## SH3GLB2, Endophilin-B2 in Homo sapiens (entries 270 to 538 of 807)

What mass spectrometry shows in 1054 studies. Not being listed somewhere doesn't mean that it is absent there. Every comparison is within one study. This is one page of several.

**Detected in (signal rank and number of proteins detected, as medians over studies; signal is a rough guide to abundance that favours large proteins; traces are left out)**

Calu-3 cells (Homo sapiens with Severe acute respiratory syndrome coronavirus 2) | #2200 of 7400 (4 studies, 1500 to 2900)
intestine | #1300 of 2600 (1 study)
HEK293 cells | #2100 of 6600 (37 studies, middle half 1700 to 2800)
colon organoids | #1500 of 3300 (3 studies, 1100 to 1700)
tumor | #2100 of 6200 (1 study)
activated CD4+ T cells | #1500 of 3400 (1 study)
BEAS-2B cells | #1900 of 5200 (2 studies, 1500 to 2300)
enteroids | #2100 of 6300 (1 study)
breast tumor | #1700 of 4100 (7 studies, 1200 to 2000)
gingival crevicular fluid (Homo sapiens with microbial community) | #1300 of 2500 (1 study)
transplanted colon organoids | #1800 of 4700 (1 study)
midbrain organoids | #1800 of 4400 (2 studies, 810 to 2700)
chronic lymphocytic leukemia cells | #1600 of 3800 (3 studies, 600 to 2200)
pancreas | #1800 of 4500 (5 studies, 1600 to 1900)
Flp-In 293 cells | #2300 of 7700 (1 study)
type 2 skeletal muscle fibers | #1200 of 1900 (1 study)
LPS141 cells | #2200 of 6600 (1 study)
pancreatic tumor | #1900 of 5100 (4 studies, 1500 to 2600)
melanoma tumor | #1400 of 2700 (1 study)
BT-474 cells | #2000 of 5800 (4 studies, 240 to 2400)
skin tumor | #2200 of 6500 (1 study)
neural progenitor cells | #2200 of 6500 (4 studies, 1300 to 3600)
colon mucosa | #1600 of 3700 (4 studies, 1200 to 2000)
BLM cells | #2400 of 7700 (1 study)
differentiated neural progenitor cells | #2100 of 5900 (1 study)
renal proximal tubular epithelial cells (Homo sapiens with BK polyomavirus) | #2300 of 7500 (1 study)
induced pluripotent stem cells | #2400 of 7700 (15 studies, middle half 2000 to 2700)
glioma stem cells | #2500 of 8500 (2 studies, 2300 to 2700)
neurons | #2100 of 5800 (1 study)
lung endothelial cells | #2500 of 8500 (1 study)
Caco-2 cells | #2200 of 6800 (3 studies, 2000 to 3700)
keratinocytes | #1700 of 4100 (6 studies, 620 to 2100)
pancreatic islets | #1900 of 4700 (3 studies, 1300 to 2200)
honeycomb cyst airway | #1600 of 3500 (1 study)
SD-1 cells | #2100 of 5700 (1 study)
AsPC-1 cells | #1700 of 4000 (3 studies, 1700 to 2300)
skull | #1800 of 4200 (2 studies, 1600 to 2000)
dental pulp stem cells | #1800 of 4400 (1 study)
C-28/I2 cells | #1700 of 3800 (1 study)
monocytes | #1700 of 3900 (1 study)
breast | #2200 of 6600 (2 studies, 1800 to 2700)
brain endothelial cells | #2600 of 8500 (1 study)
SET-2 cells | #2100 of 5900 (1 study)
left atrium | #2000 of 5300 (1 study)
cultured adipocytes | #2200 of 6000 (1 study)
blood outgrowth endothelial cells | #2500 of 8300 (1 study)
liver endothelial cells | #2600 of 8400 (1 study)
iPSC-derived astrocytes | #2300 of 6800 (3 studies, 1900 to 3200)
ileum | #1700 of 3500 (1 study)
lung tumor | #2100 of 5700 (4 studies, 1800 to 3200)
colorectal tumor | #2000 of 5100 (4 studies, 1800 to 2600)
double-positive cells | #2100 of 5800 (1 study)
HFE145 cells | #1400 of 2400 (1 study)
lung adenocarcinoma cells | #2400 of 7100 (2 studies, 1700 to 3100)
mural thrombus | #1200 of 1700 (1 study)
CD8+ T cells | #1400 of 2400 (2 studies, 1200 to 1600)
endothelial colony forming cells | #2600 of 8300 (1 study)
muscle-tendon tissue | #1600 of 3000 (1 study)
1BR3-hTERT cells | #2400 of 7400 (1 study)
interventricular septum | #2100 of 5400 (1 study)
SK-MEL-28 cells | #3000 of 11000 (1 study)
pericytes | #2300 of 6500 (1 study)
PeTa cells | #1700 of 3700 (1 study)
MIA PaCa-2 cells | #2200 of 6100 (9 studies, middle half 1900 to 2700)
skin-derived mast cells | #1800 of 4100 (1 study)
iPSC-derived neural cells | #2600 of 8300 (1 study)
NALM-6 cells | #2600 of 8100 (1 study)
MOLT-16 cells | #1700 of 3400 (1 study)
small airway | #1500 of 2600 (1 study)
Ramos cells | #2200 of 5500 (4 studies, 1200 to 2500)
gastric cancer cell lines | #2500 of 7500 (1 study)
renal proximal tubular epithelial cells | #2500 of 7500 (1 study)
MDA-MB-231 cells | #2000 of 4900 (29 studies, middle half 1500 to 2400)
LGG275 astrocytoma cells | #2100 of 5300 (1 study)
RPTEC/TERT1 cells | #1700 of 3300 (2 studies)
thyroid gland | #1900 of 4100 (2 studies, 1600 to 2100)
umbilical cord blood | #1400 of 2200 (1 study)
pancreatic cancer cell lines | #1700 of 3500 (1 study)
SEM cells | #2600 of 8100 (1 study)
KG-1a cells | #2200 of 6000 (1 study)
ALL-SIL cells | #1700 of 3300 (1 study)
kidney endothelial cells | #2700 of 8500 (1 study)
gingival fibroblasts (Homo sapiens with Human alphaherpesvirus 1) | #2100 of 5200 (1 study)
Capan-2 cells | #1400 of 2400 (3 studies, 720 to 1500)
DLD-1 cells | #1900 of 4200 (8 studies, middle half 1700 to 2200)
SNU-387 cells | #2300 of 6300 (2 studies, 1600 to 3100)
Burkitt lymphoma tumor | #2000 of 4900 (1 study)
adrenal gland | #2300 of 6300 (3 studies, 1900 to 2600)
tonsil | #2100 of 5000 (1 study)
RT-112 cells | #1500 of 2600 (2 studies, 1300 to 1700)
KM12SM cells | #2400 of 6700 (1 study)
medulla oblongata | #1600 of 2900 (1 study)
TT cells | #2700 of 8100 (1 study)
OCI-AML5 cells | #2300 of 5900 (1 study)
HMEC-1 cells | #1700 of 3300 (1 study)
SCC61 cells | #1700 of 3300 (1 study)
EA.hy926 cells | #2700 of 7900 (2 studies, 2400 to 2900)
lymphoma cell lines | #2900 of 9100 (1 study)
right atrium | #2200 of 5200 (2 studies, 2100 to 2200)
OVCAR-3 cells | #2800 of 8700 (2 studies, 1900 to 3700)
A431 cells | #2700 of 7900 (3 studies, 1800 to 3500)
pancreatic tumor epithelium | #1700 of 3200 (1 study)
colorectal adenoma | #2200 of 5200 (2 studies, 1600 to 2800)
sperm | #2200 of 5000 (4 studies, 1700 to 2600)
HCT116 cells | #2400 of 6000 (25 studies, middle half 2000 to 2700)
aortic valve | #1900 of 3800 (1 study)
NIH:OVCAR-3 cells | #2100 of 4900 (1 study)
lung | #2100 of 4700 (5 studies, 1500 to 2400)
UT-7 cells | #2300 of 5900 (1 study)
HUVEC | #2500 of 6500 (5 studies, 2300 to 2700)
U2OS cells | #2500 of 6600 (13 studies, middle half 2200 to 2900)
exocrine pancreas parenchyma | #1500 of 2500 (1 study)
cardiac organoids | #2200 of 5200 (2 studies, 1400 to 3000)
umbilical vein endothelial cells | #2300 of 5600 (4 studies, 1100 to 3900)
KG-1 cells | #2400 of 6000 (1 study)
K562 cells | #2400 of 6000 (20 studies, middle half 2100 to 2900)
astrocytes (Homo sapiens with Human immunodeficiency virus 1 with Severe acute respiratory syndrome coronavirus 2) | #2300 of 5600 (1 study)
HEL92.1.7 cells | #2400 of 5800 (1 study)
OCI-AML3 cells | #2200 of 5200 (2 studies, 1500 to 2900)
HPAC cells | #1500 of 2400 (3 studies, 1400 to 2100)
MDA-MB-468 cells | #2400 of 6200 (4 studies, 1600 to 2800)
cultured cancer cells | #2800 of 8300 (1 study)
iPSC-derived cardiomyocytes | #2400 of 6100 (6 studies, 1600 to 3500)
skeletal muscle | #1900 of 3700 (4 studies, 630 to 3100)
prostate cancer cells | #2900 of 8400 (2 studies, 1900 to 3800)
A549 cells (Homo sapiens with Severe acute respiratory syndrome coronavirus 2) | #2000 of 4100 (4 studies, 1300 to 2400)
podocytes | #1700 of 2900 (1 study)
kidney tubular epithelial cells | #3000 of 9200 (1 study)
SK-MEL-2 cells | #2600 of 6600 (1 study)
T-REx-293 cells | #2600 of 7100 (2 studies, 1900 to 3400)
A549 cells | #2500 of 6500 (23 studies, middle half 2100 to 3200)
synovial fibroblasts | #2400 of 6000 (1 study)
SW1463 cells | #2900 of 8600 (1 study)
astrocytes (Homo sapiens with Severe acute respiratory syndrome coronavirus 2) | #2400 of 5600 (1 study)
pleura | #2400 of 5500 (1 study)
AC16 cells (Homo sapiens with Severe acute respiratory syndrome coronavirus 2) | #2100 of 4400 (1 study)
CD34+ hematopoietic stem/progenitor cells | #2600 of 7000 (1 study)
myotubes | #2200 of 4800 (1 study)
RPE1 cells | #2000 of 3800 (4 studies, 1300 to 2000)
neuroepithelial stem cells | #1800 of 3200 (1 study)
heart left ventricle | #2600 of 6800 (2 studies, 1900 to 3400)
KURAMOCHI cells | #2300 of 5100 (1 study)
ML-2 cells | #2400 of 5800 (1 study)
HPNE cells | #2200 of 4900 (1 study)
head and neck squamous cell carcinoma tumor | #3100 of 9200 (1 study)
stem cell-derived cardiomyocyte aggregates | #2000 of 4000 (1 study)
internal thoracic artery endothelial cells | #1800 of 3000 (1 study)
WaGa cells (Homo sapiens with Merkel cell polyomavirus) | #2100 of 4200 (1 study)
melanoma | #2700 of 7300 (3 studies, 2100 to 2800)
iPSC-derived retinal pigment epithelium | #2800 of 7600 (1 study)
SK-N-SH cells (Homo sapiens with Severe acute respiratory syndrome coronavirus 2) | #2200 of 4600 (1 study)
HK-2 cells (Homo sapiens with Severe acute respiratory syndrome coronavirus 2) | #2100 of 4300 (1 study)
DU145 cells | #2500 of 6200 (2 studies, 2300 to 2700)
PL45 cells | #1600 of 2500 (1 study)
aortic endothelial cells | #2500 of 6100 (2 studies)
induced hepatocytes | #2500 of 5900 (1 study)
jejunal enterocytes | #2500 of 6200 (1 study)
1321N1 cells | #3400 of 11000 (1 study)
fibroblasts (Homo sapiens with Murine respirovirus) | #2800 of 7300 (1 study)
SW48 cells | #1900 of 3400 (1 study)
ascending colon | #1500 of 2300 (1 study)
OMM2.5 cells | #1900 of 3400 (1 study)
TEX cells | #2700 of 6800 (1 study)
dermal lymphatic endothelial cells | #2200 of 4600 (1 study)
rectal cancer | #2100 of 4000 (1 study)
kidney | #2200 of 4500 (3 studies, 1700 to 2500)
astrocytes | #2100 of 4000 (3 studies, 980 to 2300)
CD8+ CAR-T cells | #2600 of 6400 (1 study)
low-density neutrophils | #1800 of 3100 (1 study)
patient-derived tumoroids | #2700 of 6600 (1 study)
bone marrow mesenchymal stem cells | #2400 of 5500 (2 studies, 2400 to 2500)
fibroblasts | #2800 of 7000 (4 studies, 1700 to 3900)
IGROV1 cells | #2400 of 5200 (1 study)
frontal lobe | #1800 of 3000 (1 study)
bone marrow mesenchymal stromal cells | #2500 of 5800 (1 study)
BE(2)-C cells | #2400 of 5400 (2 studies, 2400 to 2500)
Calu-3 cells | #2800 of 7400 (2 studies, 2800 to 2900)
ovarian carcinoma | #2200 of 4400 (1 study)
trophectoderm-like cells | #3100 of 8600 (1 study)
jejunal mucosa | #2700 of 6400 (1 study)
A549 cells (Homo sapiens with Influenza A virus) | #2800 of 7100 (4 studies, 2000 to 3100)
A549 cells (Homo sapiens with Influenza B virus) | #2400 of 5300 (1 study)
iris | #1800 of 2800 (1 study)
OVSAHO cells | #2300 of 5000 (1 study)
LM3 cells | #2400 of 5300 (1 study)
CCRF-CEM cells | #2000 of 3600 (1 study)
bone marrow stromal stem cells | #2000 of 3700 (1 study)
JHOC-5 cells | #2800 of 6900 (2 studies)
H4 neuroglioma cells | #2000 of 3500 (1 study)
GSC456 glioblastoma stem cells | #2800 of 7000 (1 study)
iPSC-derived cortical neurons | #2500 of 5500 (2 studies, 2400 to 2600)
iPSC-derived cardiac cells | #2800 of 6800 (1 study)
BxPC-3 cells | #1600 of 2400 (1 study)
SK-N-BE(2) cells | #2700 of 6600 (2 studies, 2200 to 3300)
brainstem | #2200 of 4000 (1 study)
SK-N-BE(2)-C cells | #2300 of 4700 (1 study)
HFFF-TERT fibroblasts (Homo sapiens with Human betaherpesvirus 5) | #2800 of 7000 (2 studies, 2600 to 3100)
THP-1 macrophages | #2500 of 5500 (4 studies, 1800 to 3100)
HEK293T cells | #2600 of 6000 (32 studies, middle half 2000 to 3300)
limbal epithelial stem cells | #2200 of 4100 (1 study)
pancreatic stroma | #2500 of 5300 (1 study)
PC-3 cells | #2800 of 6900 (7 studies, 2200 to 3500)
glioblastoma stem cells | #2000 of 3400 (1 study)
A549-ACE2 cells (Homo sapiens with Severe acute respiratory syndrome-related coronavirus) | #2600 of 5700 (1 study)
dermal fibroblasts | #2600 of 5700 (9 studies, middle half 2300 to 3000)
brain microvascular endothelial cells | #2400 of 4900 (5 studies, 2000 to 2800)
NCI-H2030 cells | #2700 of 6200 (1 study)
A1847 cells | #2300 of 4400 (1 study)
placenta | #1700 of 2500 (1 study)
HFF-1 cells | #2500 of 5400 (3 studies, 2100 to 2800)
A549-hACE2 cells (Homo sapiens with Severe acute respiratory syndrome coronavirus 2) | #2800 of 6700 (1 study)
A549-hACE2 cells | #2900 of 6700 (1 study)
SKM-1 cells | #2700 of 6000 (1 study)
HaCaT cells (Homo sapiens with Human alphaherpesvirus 1) | #2700 of 5800 (1 study)
MCF10A cells | #2900 of 6800 (6 studies, 1400 to 3900)
UPMM2 cells | #1900 of 3000 (1 study)
iPSC-derived cardiomyocyte differentiation culture | #2300 of 4400 (1 study)
Hs 766T cells | #1800 of 2700 (1 study)
spleen | #2000 of 3200 (1 study)
A375 cells | #2800 of 6200 (9 studies, middle half 2800 to 3900)
HT-1080 cells | #3200 of 8200 (3 studies, 2200 to 3700)
A2780 cells | #3000 of 7300 (3 studies, 3000 to 3300)
NT2-D1 cells | #2500 of 4800 (1 study)
myoblasts (Homo sapiens with Zika virus) | #2000 of 3300 (1 study)
U1 cells (Homo sapiens with Human immunodeficiency virus 1) | #2800 of 6400 (1 study)
AGS cells | #2600 of 5300 (3 studies, 2500 to 2600)
MDA-MB-231-LM2 cells | #2700 of 5600 (1 study)
adipose tissue mast cells | #1900 of 3000 (1 study)
22Rv1 cells | #2600 of 5100 (8 studies, middle half 1900 to 3000)
THP-1 cells | #2700 of 5600 (8 studies, middle half 2400 to 3700)
RD cells | #3200 of 7700 (2 studies, 3100 to 3200)
KGN cells | #2300 of 4100 (3 studies, 2100 to 2700)
WPMY-1 cells | #2000 of 3100 (1 study)
Kasumi-1 cells | #2800 of 5900 (1 study)
neural stem cells | #3300 of 8400 (2 studies, 2900 to 3700)
kidney organoids | #2200 of 3800 (2 studies, 2000 to 2400)
testis | #2700 of 5700 (1 study)
A431/CCKBR cells | #2200 of 3500 (1 study)
CHME3 cells | #2200 of 3800 (1 study)
skin mast cells | #2000 of 2900 (1 study)
SW1990 cells | #3100 of 7000 (1 study)
U-937 cells | #2900 of 6100 (4 studies, 1300 to 3500)
UPMM3 cells | #2100 of 3200 (1 study)
myoblasts | #2100 of 3400 (1 study)
SCC13 cells | #2400 of 4400 (1 study)
endothelial cells | #2400 of 4300 (1 study)
NBL-S cells | #2300 of 3900 (1 study)
skeletal muscle fibers | #2100 of 3200 (1 study)
A549-ACE2 cells (Homo sapiens with Severe acute respiratory syndrome coronavirus 2) | #2800 of 5700 (3 studies, 2500 to 2900)
heart | #2400 of 4200 (3 studies, 1200 to 2900)
HFFF2 cells (Homo sapiens with Human betaherpesvirus 5) | #3100 of 6800 (1 study)
monocyte-derived macrophages | #2900 of 5800 (4 studies, 2300 to 3700)
Expi293F cells | #2200 of 3400 (1 study)
DKFZ-BT66 cells | #2800 of 5700 (1 study)
Merkel cell carcinoma xenograft tumor (Homo sapiens with Mus musculus) | #3900 of 11000 (1 study)
Caco-2 cells (Homo sapiens with Severe acute respiratory syndrome coronavirus 2) | #2700 of 5100 (4 studies, 2100 to 3400)
P12-ICHIKAWA cells | #2200 of 3300 (1 study)
iPS cells | #2300 of 3800 (4 studies, 2000 to 2700)
iPSC-derived macrophages | #3200 of 7200 (2 studies, 2700 to 3800)
H1299 cells | #3300 of 7300 (3 studies, 2800 to 3800)
HGEK-16 gingival keratinocytes (Homo sapiens with Aggregatibacter actinomycetemcomitans) | #2200 of 3300 (1 study)
HCCLM3 cells | #2900 of 5800 (1 study)
A549-ACE2 cells | #2900 of 5700 (3 studies, 2600 to 3100)
differentiated neurons | #2200 of 3200 (1 study)
DAOY cells | #3200 of 7000 (1 study)
liver spheroids | #3000 of 5900 (1 study)
endometrium | #2500 of 4000 (1 study)
HMC3 cells | #3500 of 8100 (2 studies, 3400 to 3600)
kidney tubulointerstitium | #3200 of 6800 (1 study)